Title: ACSM5 (Acyl-CoA synthetase medium chain family member 5) in Sus scrofa [A0A287A7W3]

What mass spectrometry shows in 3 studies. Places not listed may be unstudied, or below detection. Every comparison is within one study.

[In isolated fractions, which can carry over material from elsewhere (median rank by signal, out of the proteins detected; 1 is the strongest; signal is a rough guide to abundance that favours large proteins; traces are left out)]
liver, cytosol	rank 230 of 1300 (1 study)

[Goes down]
born to hyperglycemic mothers vs born to normoglycemic mothers, in liver of 3-day-old wild-type piglets: 2x (n=9)
Duchenne muscular dystrophy model (DMD exon 52 deletion) vs wild type, in skeletal muscle (tibialis cranialis) of 3.5-month-old pigs: 3x (n=3)